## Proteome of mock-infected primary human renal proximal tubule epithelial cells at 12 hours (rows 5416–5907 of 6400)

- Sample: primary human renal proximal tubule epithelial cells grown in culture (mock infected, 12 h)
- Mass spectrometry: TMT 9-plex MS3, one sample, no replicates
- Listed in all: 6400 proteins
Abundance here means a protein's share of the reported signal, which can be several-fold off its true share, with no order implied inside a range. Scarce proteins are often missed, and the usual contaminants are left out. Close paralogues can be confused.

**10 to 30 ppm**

- ABRACL
- ACOX3
- ACTR8
- ADAM15
- ADGRA3
- ADGRG6
- AFG1L
- AGAP3
- AHDC1
- AIF1L
- AIFM2
- AJUBA
- AKAP10
- AKR7A3
- AKTIP
- ALDH3B1
- ALDH8A1
- ALG3
- ALKBH6
- ALPK2
- AMDHD2
- ANAPC4
- ANKIB1
- ANKRD11
- ANKS6
- ANP32E
- AP2S1
- APBA3
- ARHGEF40
- ARL4D
- ASDURF
- ASXL2
- ATAT1
- ATG9A
- ATP6AP2
- AURKAIP1
- BBS7
- BCHE
- BLTP2
- BORCS7
- BRF1
- BTRC
- BUD13
- C11orf98
- C14orf119
- C1orf174
- C4B
- CAND2
- CAPN15
- CAPRIN2
- CAPS
- CARD10
- CASC3
- CASP10
- CBR4
- CCDC32
- CCDC59
- CCNYL1
- CCSER2
- CD55
- CD81
- CDC26
- CDCA8
- CDK19
- CDK2
- CDK5RAP2
- CDK8
- CDR2
- CEBPB
- CENPE
- CEP44
- CERS2
- CHAC2
- CHD8
- CHKB
- CHST3
- CHSY1
- CIAO1
- CLCN6
- CLEC18A
- CLTCL1
- CNOT6L
- COA4
- COA5
- COMTD1
- COPS7A
- CPEB4
- CPNE2
- CPT1A
- CRABP2
- CREBBP
- CRTC2
- CTDSPL
- CXXC1
- CYBRD1
- CYRIA
- DAAM1
- DCAF4
- DCN
- DCUN1D4
- DENND2B
- DENND6A
- DERPC
- DGCR6L
- DIP2C
- DIXDC1
- DLC1
- DLGAP1
- DMAC2L
- DNAJC6
- DOCK4
- DOCK6
- DOCK8
- DOK1
- DPP8
- DPYS
- DR1
- DSN1
- DTWD1
- DUS1L
- DVL3
- DYRK1A
- E2F4
- EDRF1
- EED
- EEF2K
- EIF1
- ELF1
- ELL
- ELP5
- ENOX1
- EPB41L4A
- EPHA4
- ERCC1
- ESS2
- FADD
- FAF2
- FAM219A
- FAM76B
- FAM83B
- FANCD2
- FBN2
- FBXL4
- FBXO38
- FGFR1OP2
- FLAD1
- FOXK2
- FRK
- FSTL1
- FURIN
- GALM
- GEMIN2
- GGA3
- GGNBP2
- GLB1L
- GLE1
- GMNN
- GORAB
- GPALPP1
- GPATCH2
- GPT2
- GRAMD2B
- GRAMD4
- GRB14
- GRB7
- GRK2
- GRK6
- GTPBP6
- GUCY1A1
- HAUS2
- HDAC3
- HDGFL3
- HDHD3
- HIKESHI
- HIRA
- HLA-DRB1
- HOXB8
- HYCC1
- HYI
- ING2
- INPP1
- INPP4A
- IPMK
- ISG15
- ITIH5
- ITPKA
- KAT7
- KAT8
- KCTD21
- KDM5D
- KHNYN
- KIF15
- KIF20B
- KIF26B
- KIF3C
- KLHL36
- KLRG2
- KMO
- KNTC1
- KRAS
- KTI12
- LAMA4
- LCOR
- LDLRAP1
- LIMK2
- LIN54
- LMF2
- LRP2
- LRRC1
- LRRN4
- LSM8
- LYRM7
- MAD2L1BP
- MAP3K20
- MAPDA
- MAPK7
- MAST2
- MBLAC2
- MCC
- MCFD2
- MCOLN1
- MCRIP1
- MCRIP2
- MED27
- MED29
- MED30
- MEN1
- METAP1D
- METTL14
- MIEN1
- MINDY1
- MKLN1
- MKRN2
- MLLT3
- MOCS3
- MORC3
- MRM1
- MRPL18
- MTARC1
- MTSS1
- MYL9
- NAA38
- NAA40
- NAA80
- NANP
- NAP1L5
- NAXD
- NCAPG2
- NDUFB8
- NDUFC1
- NDUFV2
- NECTIN2
- NEK8
- NEMP1
- NFATC2IP
- NFIC
- NHEJ1
- NHLRC3
- NOL3
- NOVA1
- NPAT
- NR1H4
- NR2C2
- NRDE2
- NSD3
- NUDT2
- NUDT3
- NUMBL
- OCLN
- ODC1
- OFD1
- OGFOD1
- P3H4
- P4HTM
- PALM3
- PANK3
- PARD3B
- PARP2
- PAXIP1
- PCMTD1
- PDE6D
- PDLIM2
- PDLIM3
- PEG10
- PGRMC1
- PHACTR2
- PHC2
- PI4K2B
- PIAS1
- PIGH
- PINX1
- PKIG
- PLCL2
- PLK1
- PLPP6
- PLSCR1
- PLXNA2
- PMVK
- POGLUT3
- POLR1C
- POLR3C
- POLR3K
- PPIP5K1
- PPM1H
- PPP1R11
- PPP1R3G
- PPP3R1
- PRC1
- PRKD1
- PROS1
- PSMG3
- PSMG4
- PTMA
- PTPRD
- PTRHD1
- PUS7
- R3HDM2
- RAB28
- RAB34
- RAB3D
- RAB3IP
- RABIF
- RAPGEF2
- RAPGEF3
- RARS2
- RASSF4
- RBL2
- RBM15B
- RBMX2
- RBPJ
- RBSN
- RCL1
- RDH10
- RIN2
- RIOK1
- RMC1
- RMND1
- RNF113A
- RNF141
- RNF2
- RNF41
- RNLS
- ROR1
- RPS19BP1
- RPUSD4
- RSL24D1
- RSRC1
- RSRC2
- RWDD4
- RYBP
- SARAF
- SAT2
- SC5D
- SCPEP1
- SDC3
- SEC11C
- SEC14L1
- SELENOF
- SENP2
- SENP3
- SENP6
- SERAC1
- SERINC3
- SGTB
- SH3BP2
- SH3YL1
- SHROOM4
- SIPA1L2
- SLBP
- SLC11A2
- SLC25A16
- SLC25A19
- SLC25A40
- SLC27A2
- SLC29A1
- SLC2A1
- SLC2A3
- SLC35E1
- SLC38A2
- SLC7A6OS
- SNX13
- SNX14
- SNX15
- SOS1
- SP3
- SPATA18
- SPC25
- SPIRE1
- SRC
- SRP19
- SSH2
- SSR3
- ST3GAL1
- STAG1
- STAMBPL1
- STXBP5
- SUDS3
- SUMO1
- SYTL4
- TACSTD2
- TARBP1
- TASOR2
- TBC1D1
- TBC1D8
- TCF7L2
- TDG
- TENT2
- TFE3
- THBS3
- THUMPD2
- TINF2
- TJAP1
- TMEM132A
- TNFAIP8
- TOMM20
- TOMM40L
- TOPBP1
- TPCN1
- TPRKB
- TRAF6
- TRUB2
- TSC22D2
- TSPAN8
- TSTD2
- TTC12
- TTC14
- TTC17
- TTC39A
- TTI2
- TUSC3
- TXNL4A
- TYW5
- UBQLN4
- UCKL1
- UGT8
- UNG
- URGCP
- VAMP5
- VAV3
- VEZF1
- VHL
- VMP1
- VPS13B
- VPS26B
- WDR24
- WDR76
- WIPF1
- WIPI1
- WWP2
- YEATS4
- YJU2
- YRDC
- ZBTB1
- ZCCHC9
- ZFYVE9
- ZNF280C
- ZNF292
- ZNF384
- ZNF462
- ZNF512B
- ZNF787
- ZNF827
- ZNF93
- ZSWIM8

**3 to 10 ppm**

- ADPRH
- CAMSAP3
- ERICH1
- FBXO28
- GIGYF1
- IFIT1
- INTS11
- IRF9
- ITGA7
- KBTBD4
- KMT2C
- LDAH
- MAGI3
- MDFIC
- MEGF8
- NAA30
- NSD2
- PITHD1
- RANBP10
- RGS10
- RNF128
- SAYSD1
- SHB
- SMG5
- SPAG1
- TAF6
- TTC39B
- USF2